rpoB (DNA-directed RNA polymerase subunit beta) in Bacteroides thetaiotaomicron

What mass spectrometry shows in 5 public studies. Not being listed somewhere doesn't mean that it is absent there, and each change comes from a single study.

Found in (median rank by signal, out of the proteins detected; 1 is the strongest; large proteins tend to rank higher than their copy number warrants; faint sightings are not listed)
cultured cells — no. 150 of 1900 (4 studies, 44 to 200)
cultured cells (Bacteroides thetaiotaomicron with Agathobacter rectalis) — no. 200 of 2000 (1 study)

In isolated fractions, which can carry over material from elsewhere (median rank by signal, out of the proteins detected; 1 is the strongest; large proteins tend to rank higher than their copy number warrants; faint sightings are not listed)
cultured cells, membranes — no. 240 of 3200 (1 study)

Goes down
egg-white protein vs glucose as sole carbon source, in Bacteroides thetaiotaomicron VPI-5482 cultures in minimal medium: 1.6× (n=3)